**Equus caballus FGG, Fibrinogen gamma chain**

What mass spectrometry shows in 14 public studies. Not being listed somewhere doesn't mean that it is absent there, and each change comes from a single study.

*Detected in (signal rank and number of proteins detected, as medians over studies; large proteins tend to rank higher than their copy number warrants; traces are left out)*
- blood plasma | no. 8 of 110 (2 studies, 4 to 11)
- deep digital flexor tendon | no. 98 of 3900 (1 study)
- synovial fluid | no. 33 of 420 (2 studies, 29 to 37)
- peritoneal fluid | no. 24 of 100 (1 study)
- superficial digital flexor tendon | no. 180 of 4600 (1 study)
- common digital extensor tendon | no. 160 of 3800 (1 study)
- right atrium | no. 170 of 3900 (2 studies, 170 to 180)
- dental pulp | no. 92 of 880 (1 study)
- right ventricle | no. 210 of 4600 (1 study)
- articular cartilage | no. 190 of 3000 (1 study)
- left atrium | no. 220 of 3100 (3 studies, 190 to 230)
- left ventricle | no. 290 of 3600 (2 studies, 260 to 330)
- endometrium | no. 230 of 2000 (1 study)
- uterine fluid | no. 210 of 360 (1 study)

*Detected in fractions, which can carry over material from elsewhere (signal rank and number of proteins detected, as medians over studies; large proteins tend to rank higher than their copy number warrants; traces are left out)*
- blood plasma, depleted of abundant proteins | no. 11 of 930 (1 study)
- synovial fluid, depleted of abundant proteins | no. 18 of 280 (1 study)
- superficial digital flexor tendon, interfascicular matrix | no. 93 of 370 (1 study)

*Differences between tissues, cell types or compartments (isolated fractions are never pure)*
- Equus caballus; deep digital flexor tendon vs common digital extensor tendon: 2.1-fold higher (n=19)